# Bos taurus BOLA class I histocompatibility antigen, alpha chain BL3-6 (P13752)

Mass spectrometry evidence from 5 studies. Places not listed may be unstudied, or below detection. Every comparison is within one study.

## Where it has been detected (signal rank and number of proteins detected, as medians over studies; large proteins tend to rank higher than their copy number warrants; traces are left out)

- myoblasts [rank 180 of 4800 (1 study)]
- testis [rank 800 of 4400 (1 study)]
- anterior pituitary [rank 2000 of 3800 (1 study)]

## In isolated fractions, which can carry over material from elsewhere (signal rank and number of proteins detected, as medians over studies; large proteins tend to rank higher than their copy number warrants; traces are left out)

- blood serum, filter-retained particles [rank 280 of 1100 (1 study)]

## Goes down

- small extracellular vesicles isolated by ultracentrifugation from foetal bovine serum | heat inactivation after EV depletion vs no heat inactivation | 2.4-fold (n=3)
- small extracellular vesicles isolated by ultracentrifugation from foetal bovine serum | heat inactivation after EV depletion vs heat inactivation before EV depletion | 2.1-fold (n=3)
- primary bovine myoblast lines derived from skeletal muscle and expanded in culture | conventional differentiation medium vs undifferentiated myoblasts in myoblast medium | 1.6-fold (n=2)